Lysosomal aspartic protease (APZ42_034121) in Daphnia magna

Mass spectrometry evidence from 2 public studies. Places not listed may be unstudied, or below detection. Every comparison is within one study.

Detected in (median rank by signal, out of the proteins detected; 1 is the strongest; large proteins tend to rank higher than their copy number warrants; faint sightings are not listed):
• gut [#700 of 5000 (1 study)]
• whole body [#670 of 4400 (1 study)]
• whole organism [#950 of 2300 (1 study)]